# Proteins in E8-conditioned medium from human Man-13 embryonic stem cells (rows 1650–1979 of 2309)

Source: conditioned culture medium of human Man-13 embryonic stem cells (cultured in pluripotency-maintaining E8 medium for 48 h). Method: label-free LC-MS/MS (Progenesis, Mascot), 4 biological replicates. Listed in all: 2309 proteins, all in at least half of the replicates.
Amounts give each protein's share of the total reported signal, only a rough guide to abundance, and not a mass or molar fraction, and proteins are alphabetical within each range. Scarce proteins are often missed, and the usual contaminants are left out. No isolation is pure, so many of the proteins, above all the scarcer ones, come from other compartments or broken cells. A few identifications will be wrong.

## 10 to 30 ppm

| Gene or accession | Protein |
| --- | --- |
| A0A024DAK3 | RNA-specific adenosine deaminase |
| A0A0B4J2A0 | Sedoheptulokinase |
| A0A0B5HR54 | Serine/threonine-protein kinase receptor |
| A0A0S2Z4Z4 | AP-3 complex subunit beta |
| A0RZB7 | Diaphanous 1 |
| A6XNE3 | Interferon gamma-inducible protein 30 preproprotein |
| ABI2 | Abl interactor 2 |
| ACAA2 | 3-ketoacyl-CoA thiolase, mitochondrial |
| ACOT13 | Acyl-coenzyme A thioesterase 13 |
| ACTR1B | Beta-centractin |
| ADAMTS19 | A disintegrin and metalloproteinase with thrombospondin motifs 19 |
| ADD2 | Beta-adducin |
| ADD3 | Gamma-adducin |
| ADK | Adenosine kinase |
| AGFG1 | ArfGAP with FG repeats 1 isoform 4 |
| ANKRD18A | Ankyrin repeat domain-containing protein 18A |
| ANKZF1 | Ankyrin repeat and zinc finger domain-containing protein 1 |
| ANP32E | Acidic leucine-rich nuclear phosphoprotein 32 family member E |
| ANXA6 | Annexin |
| AP2A2 | AP-2 complex subunit alpha-2 |
| APIP | Methylthioribulose-1-phosphate dehydratase |
| ARPC1B | Actin-related protein 2/3 complex subunit 1B |
| ASNS | Asparagine synthetase [glutamine-hydrolyzing] |
| ATP1A3 | Sodium/potassium-transporting ATPase subunit alpha-3 |
| ATP6V1C1 | ATPase, H+ transporting, lysosomal 42kDa, V1 subunit C1, isoform CRA_a |
| ATXN10 | Ataxin-10 |
| ATXN2L | Ataxin 2-like, isoform CRA_a |
| B2R6P3 | cDNA, FLJ93047, highly similar to Homo sapiens matrix metallopeptidase 14 (membrane-inserted) (MMP14), mRNA |
| B2R8Y6 | cDNA, FLJ94121, highly similar to Homo sapiens stromal antigen 2 (STAG2), mRNA |
| B2RD14 | Ubiquitin carboxyl-terminal hydrolase |
| B3KSL5 | cDNA FLJ36545 fis, clone TRACH2006670, highly similar to RNA-binding protein Luc7-like 2 |
| B3KV14 | cDNA FLJ16042 fis, clone BRAMY2021498, highly similar to ADAMTS-19 |
| B3KWD0 | cDNA FLJ42779 fis, clone BRAWH3005300, highly similar to Exportin-1 |
| B3KXN5 | cDNA FLJ45768 fis, clone NETRP2000961, highly similar to Cytosolic purine 5'-nucleotidase (EC 3.1.3.5) |
| B4DDR3 | cDNA FLJ52148, highly similar to Apoptosis inhibitor 5 |
| B4DE30 | cDNA FLJ51711, highly similar to T-complex protein 1 subunit epsilon |
| B4DII5 | Importin subunit alpha |
| B4DKK3 | cDNA FLJ54791, highly similar to DnaJ homolog subfamily C member 7 |
| B4DL67 | cDNA FLJ53392, highly similar to Ubiquitin-activating enzyme E1 |
| B4DME4 | cDNA FLJ56111, highly similar to Epidermal growth factor receptor substrate 15-like 1 |
| B4DQT7 | cDNA FLJ58272, highly similar to Zinc finger protein 207 |
| B4DR36 | cDNA FLJ56414, highly similar to Homo sapiens proline-, glutamic acid-, leucine-rich protein 1 (PELP1), mRNA |
| B4DRG0 | cDNA FLJ51764, highly similar to Histone deacetylase 1 |
| B4DRJ9 | cDNA FLJ51533, highly similar to Rho-associated protein kinase 2 (EC 2.7.11.1) |
| B4DSD7 | cDNA FLJ55863, highly similar to Serine/threonine-protein phosphatase 2A 56 kDa regulatory subunit delta isoform |
| B4DX46 | cDNA FLJ52663, highly similar to SET and MYND domain-containing protein 5 |
| B4DY32 | cDNA FLJ51387, highly similar to Asparagine synthetase (glutamine-hydrolyzing) (EC 6.3.5.4) |
| B4DYQ4 | cDNA FLJ59640 |
| B4DZC0 | cDNA FLJ51771, highly similar to SWI/SNF-related matrix-associatedactin-dependent regulator of chromatin subfamily A member5 (EC 3.6.1.-) |
| B4DZF2 | cDNA FLJ59571, highly similar to Eukaryotic translation initiation factor 4gamma 2 |
| B4E070 | cDNA FLJ53519, highly similar to Rab GDP dissociation inhibitor alpha |
| B4E0E9 | cDNA FLJ55046, highly similar to Methionyl-tRNA synthetase (EC 6.1.1.10) |
| B4E1N0 | cDNA FLJ58664, highly similar to TOM1-like 1 protein |
| B4E2A3 | cDNA FLJ52834, moderately similar to Cold-inducible RNA-binding protein |
| B7Z2W3 | cDNA FLJ54432, highly similar to Alpha-actinin-1 |
| B7Z3E7 | cDNA FLJ56510, highly similar to Tumor suppressor p53-binding protein 1 |
| B7Z4C7 | cDNA FLJ57321, moderately similar to Moesin |
| B7Z7T5 | Ubiquitin-specific protease 7 isoform |
| BAX | Apoptosis regulator BAX |
| BCLAF1 | Bcl-2-associated transcription factor 1 |
| BIRC5 | Baculoviral IAP repeat-containing protein 5 |
| BLVRA | Biliverdin reductase A |
| BPIFB1 | BPI fold-containing family B member 1 |
| BRK1 | Protein BRICK1 |
| BTBD17 | BTB/POZ domain-containing protein 17 |
| C1orf33 | Chromosome 1 open reading frame 33, isoform CRA_a |
| C20orf27 | UPF0687 protein C20orf27 |
| C9JJV0 | cDNA FLJ60706, highly similar to Serine/threonine-protein kinase 24 (EC 2.7.11.1) |
| C9orf88 | Chromosome 9 open reading frame 88, isoform CRA_a |
| CA11 | Carbonic anhydrase-related protein 11 |
| CAPNS1 | Calpain small subunit 1 |
| CARS | Cysteine--tRNA ligase, cytoplasmic |
| CCDC6 | Coiled-coil domain containing 6, isoform CRA_a |
| CCS | Copper chaperone for superoxide dismutase |
| CD109 | CD109 antigen |
| CD200 | OX-2 membrane glycoprotein |
| CD46 | Membrane cofactor protein |
| CD55 | Complement decay-accelerating factor |
| CDK2 | Cyclin-dependent kinase 2 |
| CDV3 | Protein CDV3 homolog |
| CELF1 | CUGBP Elav-like family member 1 |
| CFDP1 | Craniofacial development protein 1 |
| CGNL1 | Cingulin-like protein 1 |
| CHD4 | Chromodomain-helicase-DNA-binding protein 4 |
| CHERP | Calcium homeostasis endoplasmic reticulum protein |
| CHST11 | Carbohydrate (Chondroitin 4) sulfotransferase 11, isoform CRA_a |
| CHST4 | Carbohydrate sulfotransferase 4 |
| CIAPIN1 | Anamorsin |
| CLASP1 | CLIP-associating protein 1 |
| CLTB | Clathrin, light polypeptide (Lcb), isoform CRA_c |
| CNP | 2',3'-cyclic-nucleotide 3'-phosphodiesterase |
| CNTNAP4 | Contactin-associated protein-like 4 |
| COPG1 | Coatomer subunit gamma-1 |
| COPS8 | COP9 signalosome complex subunit 8 |
| CPSF1 | Cleavage and polyadenylation specificity factor subunit 1 |
| CSTF3 | Cleavage stimulation factor subunit 3 |
| CTCF | Transcriptional repressor CTCF |
| CTNND1 | Catenin (Cadherin-associated protein), delta 1, isoform CRA_c |
| CUL3 | Cullin 3, isoform CRA_a |
| CYB5B | Cytochrome b5 type B |
| DARS1 | Aspartate--tRNA ligase, cytoplasmic |
| DCTN1 | Dynactin subunit 1 |
| DIABLO | Diablo homolog, mitochondrial |
| DKFZp667O202 | Vacuolar protein sorting-associated protein 29 |
| DKFZp686M0430 | Uncharacterized protein DKFZp686M0430 |
| DKFZp686O2462 | Vacuolar protein sorting-associated protein 35 |
| DLG1 | Disks large homolog 1 |
| DLG4 | Disks large homolog 4 |
| DNPEP | Putative uncharacterized protein DNPEP |
| DPF2 | D4, zinc and double PHD fingers family 2, isoform CRA_a |
| DR1 | Protein Dr1 |
| DTD1 | D-tyrosyl-tRNA(Tyr) deacylase |
| E7EM57 | Glucose-6-phosphate 1-dehydrogenase |
| ECHS1 | Enoyl-CoA hydratase, mitochondrial |
| EDARADD | Alternative protein EDARADD |
| EFHD1 | EF-hand domain-containing protein D1 |
| EIF1 | Eukaryotic translation initiation factor 1 |
| EIF2B1 | Translation initiation factor eIF2B subunit alpha |
| EIF3H | Eukaryotic translation initiation factor 3 subunit H |
| EIF4EBP2 | Eukaryotic translation initiation factor 4E binding protein 2, isoform CRA_a |
| ELAVL2 | ELAV-like protein 2 |
| ELOB | Elongin-B |
| EPN1 | Epsin 1, isoform CRA_a |
| EVX2 | Homeobox even-skipped homolog protein 2 |
| EXOSC2 | Exosome complex component RRP4 |
| EXOSC7 | Exosome component 7, isoform CRA_a |
| FAHD2A | Fumarylacetoacetate hydrolase domain containing 2A, isoform CRA_a |
| FGFR1 | Fibroblast growth factor receptor 1 isoform 3 |
| FKBP2 | Peptidyl-prolyl cis-trans isomerase FKBP2 |
| FNTA | Farnesyltransferase, CAAX box, alpha, isoform CRA_a |
| FZD2 | Frizzled-2 |
| G6PD | Glucose-6-phosphate 1-dehydrogenase |
| GALM | Galactose mutarotase |
| GALNT16 | Polypeptide N-acetylgalactosaminyltransferase 16 |
| GBA | Glucosylceramidase |
| GCNT1 | Beta-1,3-galactosyl-O-glycosyl-glycoprotein beta-1,6-N-acetylglucosaminyltransferase |
| GFPT1 | Glutamine--fructose-6-phosphate aminotransferase [isomerizing] 1 |
| GLUD2 | Glutamate dehydrogenase 2, mitochondrial |
| GMPR2 | GMP reductase 2 |
| GNAO1 | Guanine nucleotide-binding protein G(o) subunit alpha |
| GNPDA2 | Glucosamine-6-phosphate isomerase 2 |
| H2AZ2 | Histone H2A.V |
| HAPLN4 | Hyaluronan and proteoglycan link protein 4 |
| hCG_1989366 | HCG1989366, isoform CRA_a |
| hCG_24991 | HCG24991, isoform CRA_a |
| hCG_27198 | HCG27198, isoform CRA_c |
| HDAC9 | Histone deacetylase 9 |
| HEL-S-132P | Epididymis secretory sperm binding protein Li 132P |
| HEL-S-307 | Epididymis secretory protein Li 307 |
| HIKESHI | Protein Hikeshi |
| HIP1 | Huntingtin-interacting protein 1 |
| HK1 | Hexokinase |
| HLA-A | HLA class I histocompatibility antigen, A alpha chain |
| HMOX1 | Heme oxygenase 1 |
| HRSP12 | Heat-responsive protein 12, isoform CRA_a |
| HSD17B4 | Hydroxysteroid (17-beta) dehydrogenase 4, isoform CRA_b |
| HSD3B1 | 3 beta-hydroxysteroid dehydrogenase/Delta 5-->4-isomerase type 1 |
| HSPA9 | HSPA9 protein |
| HTRA1 | Serine protease HTRA1 |
| I6TRR8 | SND1-BRAF fusion |
| IDH2 | Isocitrate dehydrogenase [NADP], mitochondrial |
| IGBP1 | Immunoglobulin-binding protein 1 |
| ISY1 | Pre-mRNA-splicing factor ISY1 homolog |
| ITGA6 | Integrin alpha-6 |
| ITPA | Nucleoside-triphosphate diphosphatase |
| JAG1 | Protein jagged-1 |
| JUP | Junction plakoglobin |
| K7EJC1 | cDNA FLJ52462, moderately similar to Mus musculus proteasome (prosome, macropain) 26S subunit, non-ATPase, 8 (Psmd8), mRNA |
| K7EP67 | cDNA FLJ44500 fis, clone UTERU3000828, highly similar to 116 kDa U5 small nuclear ribonucleoprotein component |
| K7EPL2 | cDNA, FLJ96587, highly similar to Homo sapiens SUMO-1 activating enzyme subunit 2 (UBA2), mRNA |
| KIF4A | Chromosome-associated kinesin KIF4A |
| KLK13 | Kallikrein-13 |
| KLK5 | Kallikrein-5 |
| KLKB1 | Plasma kallikrein |
| LAMA3 | Laminin subunit alpha-3 |
| LAMC2 | Laminin subunit gamma-2 |
| LAMP1 | Lysosomal-associated membrane protein 1, isoform CRA_a |
| LANCL1 | Glutathione S-transferase LANCL1 |
| LAP3 | Cytosol aminopeptidase |
| LARS1 | Leucine--tRNA ligase, cytoplasmic |
| LCMT1 | Leucine carboxyl methyltransferase 1 |
| LEO1 | RNA polymerase-associated protein LEO1 |
| LRIT1 | Leucine-rich repeat, immunoglobulin-like domain and transmembrane domain-containing protein 1 |
| LRRC47 | Leucine rich repeat containing 47, isoform CRA_a |
| LRRC59 | Leucine-rich repeat-containing protein 59 |
| LRRFIP1 | Leucine rich repeat (In FLII) interacting protein 1, isoform CRA_c |
| LRRFIP2 | Leucine rich repeat (In FLII) interacting protein 2, isoform CRA_b |
| LRRN1 | Leucine-rich repeat neuronal protein 1 |
| LSM14A | Protein LSM14 homolog A |
| LSM8 | U6 snRNA-associated Sm-like protein LSm8 |
| LTV1 | Protein LTV1 homolog |
| LYPLA1 | Acyl-protein thioesterase 1 |
| MAPRE2 | Microtubule-associated protein RP/EB family member 2 |
| MDP1 | Magnesium-dependent phosphatase 1 |
| ME1 | NADP-dependent malic enzyme |
| MEGF8 | Multiple epidermal growth factor-like domains protein 8 |
| MLEC | Malectin |
| MLL/CALM | Myeloid/lymphoid or mixed-lineage leukemia/clathrin assembly protein fusion protein |
| MPP5 | Membrane protein, palmitoylated 5 (MAGUK p55 subfamily member 5) |
| MPRIP | Myosin phosphatase Rho-interacting protein |
| MYDGF | Myeloid-derived growth factor |
| MYO1A | Unconventional myosin-Ia |
| MYPN | Myopalladin |
| NAA11 | N-alpha-acetyltransferase 11 |
| NAA50 | N-alpha-acetyltransferase 50 |
| Nbla03646 | Delta(24)-sterol reductase |
| NCAM1 | Neural cell adhesion molecule 1 |
| NCKAP1 | Nck-associated protein 1 |
| NFYC | Nuclear transcription factor Y subunit gamma |
| NOMO2 | Nodal modulator 2 |
| NRP1 | Neuropilin-1 |
| NUDCD3 | NudC domain-containing protein 3 |
| NUFIP2 | FMR1-interacting protein NUFIP2 |
| OSR2 | Protein odd-skipped-related 2 |
| PAFAH1B3 | Platelet-activating factor acetylhydrolase, isoform Ib, gamma subunit 29kDa, isoform CRA_a |
| PAPLN | Papilin |
| PCBD1 | Pterin-4-alpha-carbinolamine dehydratase |
| PCBP2 | Poly(rC)-binding protein 2 |
| PCDHA2/PCDHA5 | Protocadherin alpha-2 |
| PCDHA4 | Protocadherin alpha-4 |
| PDCD5 | Programmed cell death protein 5 |
| PDE5A | cGMP-specific 3',5'-cyclic phosphodiesterase |
| PDE8A | High affinity cAMP-specific and IBMX-insensitive 3',5'-cyclic phosphodiesterase 8A |
| PDLIM7 | PDZ and LIM domain protein 7 |
| PFKFB3 | 6-phosphofructo-2-kinase/fructose-2,6-bisphosphatase 3 |
| PFKP | ATP-dependent 6-phosphofructokinase, platelet type |
| PGP | Glycerol-3-phosphate phosphatase |
| PIR | Pirin (Iron-binding nuclear protein), isoform CRA_a |
| PLEKHC1 | Pleckstrin homology domain containing, family C (With FERM domain) member 1, isoform CRA_b |
| PLIN3 | Perilipin-3 |
| PLRG1 | Pleiotropic regulator 1 |
| POLR2E | DNA-directed RNA polymerases I, II, and III subunit RPABC1 |
| POLR2G | DNA-directed RNA polymerase II subunit RPB7 |
| POLR3G | Polymerase (RNA) III (DNA directed) polypeptide G (32kD), isoform CRA_a |
| PPIE | Peptidyl-prolyl cis-trans isomerase E |
| PPIH | Peptidyl-prolyl cis-trans isomerase H |
| PPIL3 | Peptidyl-prolyl cis-trans isomerase |
| PPME1 | Protein phosphatase methylesterase 1 |
| PPP1CB | Serine/threonine-protein phosphatase PP1-beta catalytic subunit |
| PPP3CA | Serine/threonine-protein phosphatase |
| PPP3R1/PPP3R2 | Calcineurin subunit B type 1 |
| PROS1 | Protein S isoform 1 |
| PSIP1 | PC4 and SFRS1-interacting protein |
| PSMD10 | 26S proteasome non-ATPase regulatory subunit 10 |
| PSMD4 | 26S proteasome non-ATPase regulatory subunit 4 |
| PSMD6 | Proteasome (Prosome, macropain) 26S subunit, non-ATPase, 6, isoform CRA_c |
| PSMD7 | 26S proteasome non-ATPase regulatory subunit 7 |
| PSMD9 | 26S proteasome non-ATPase regulatory subunit 9 |
| PTPN11 | Tyrosine-protein phosphatase non-receptor type 11 |
| Q2VIM7 | S-(hydroxymethyl)glutathione dehydrogenase |
| Q6ZP09 | cDNA FLJ26763 fis, clone PRS02632, highly similar to COCHLIN |
| Q96SR7 | cDNA FLJ14683 fis, clone NT2RP2004768, weakly similar to SERINE/THREONINE-PROTEIN KINASE NRK1 (EC 2.7.1.-) |
| QARS1 | Glutamine--tRNA ligase |
| QPRT | Nicotinate-nucleotide pyrophosphorylase [carboxylating] |
| RAB10 | Ras-related protein Rab-10 |
| RAB13 | Ras-related protein Rab-13 |
| RAB2A | Ras-related protein Rab-2A |
| RAB5A | Ras-related protein Rab-5A |
| RABGGTB | Geranylgeranyl transferase type-2 subunit beta |
| RALY | RNA-binding protein Raly |
| RANBP3 | Ran-binding protein 3 |
| RBM26 | RNA-binding protein 26 |
| REPS1 | RalBP1-associated Eps domain-containing protein 1 |
| RMDN1 | Regulator of microtubule dynamics protein 1 |
| RNF19B | E3 ubiquitin-protein ligase RNF19B |
| RNH1 | Ribonuclease/angiogenin inhibitor 1, isoform CRA_a |
| RNMT | mRNA cap guanine-N(7) methyltransferase |
| RNPC2 | RNA-binding region (RNP1, RRM) containing 2, isoform CRA_b |
| RPAP3 | RNA polymerase II-associated protein 3 |
| RPL13A/RPL13AP3 | Large ribosomal subunit protein uL13 |
| RPL26 | 60S ribosomal protein L26 |
| RPL6 | 60S ribosomal protein L6 |
| RSL1D1 | RSL1D1 protein |
| S100A13 | Protein S100-A13 |
| SAFB2 | Scaffold attachment factor B2 |
| SAPS3 | SAPS domain family, member 3, isoform CRA_c |
| SARNP | SAP domain-containing ribonucleoprotein |
| SCAF11 | Protein SCAF11 |
| SCLY | Selenocysteine lyase |
| SCN8A | Sodium channel protein type 8 subunit alpha |
| SH3BGRL3 | SH3 domain-binding glutamic acid-rich-like protein 3 |
| SH3GL1 | Endophilin-A2 |
| SIN3A | Paired amphipathic helix protein Sin3a |
| SKIV2L2 | Superkiller viralicidic activity 2-like 2 |
| SMARCE1 | SWI/SNF related, matrix associated, actin dependent regulator of chromatin, subfamily e, member 1, isoform CRA_a |
| SMNDC1 | Survival of motor neuron-related-splicing factor 30 |
| SMU1 | WD40 repeat-containing protein SMU1 |
| SNAP23 | Synaptosomal-associated protein, 23kDa, isoform CRA_b |
| SND1 | Staphylococcal nuclease domain-containing protein 1 |
| SNRPE | Small nuclear ribonucleoprotein E |
| SNX6 | Sorting nexin 6, isoform CRA_b |
| SORBS1 | Sorbin and SH3 domain-containing protein 1 |
| SPG20 | Spastic paraplegia 20 isoform 1 |
| SPINT1 | Kunitz-type protease inhibitor 1 |
| SPINT2 | Kunitz-type protease inhibitor 2 |
| SPOCK2 | Sparc/osteonectin, cwcv and kazal-like domains proteoglycan (Testican) 2, isoform CRA_b |
| ST6GAL2 | Beta-galactoside alpha-2,6-sialyltransferase 2 |
| STOML3 | Stomatin-like protein 3 |
| STRN | Striatin |
| STX6 | Syntaxin-6 |
| STXBP2 | Syntaxin-binding protein 2 |
| TACC1 | Transforming acidic coiled-coil-containing protein 1 |
| TCERG1 | Transcription elongation regulator 1 |
| TES | Testin |
| THBS3 | Thrombospondin-3 |
| THRAP3 | Thyroid hormone receptor-associated protein 3 |
| THYN1 | Thymocyte nuclear protein 1, isoform CRA_a |
| TLE1 | Transducin-like enhancer protein 1 |
| TMEM132A | Transmembrane protein 132A |
| TNPO2 | Transportin-2 |
| TPD52L2 | TPD52L2 protein |
| TSPAN9 | Tetraspanin |
| TSTA3 | GDP-L-fucose synthase |
| TXN2 | Thioredoxin, mitochondrial |
| TYRO3 | Tyrosine-protein kinase receptor TYRO3 |
| UBA2 | SUMO-activating enzyme subunit 2 |
| UBLCP1 | Ubiquitin-like domain-containing CTD phosphatase 1 |
| UBQLN1 | Ubiquilin 1, isoform CRA_d |
| UNC45A | Protein unc-45 homolog A |
| V9HW84 | cDNA FLJ51907, highly similar to Stress-70 protein, mitochondrial |
| VAPB | Vesicle-associated membrane protein-associated protein B/C |
| VARS | Valyl-tRNA synthetase, isoform CRA_a |
| VPS26A | Vacuolar protein sorting-associated protein 26A |
| WDR78 | WD repeat-containing protein 78 |
| XPNPEP3 | Xaa-Pro aminopeptidase 3 |
| XPO7 | Exportin 7, isoform CRA_c |
| XPOT | Exportin-T |
| XXYLT1 | Xyloside xylosyltransferase 1 |
| YKT6 | SNARE protein Ykt6 |
| ZFAND6 | AN1-type zinc finger protein 6 |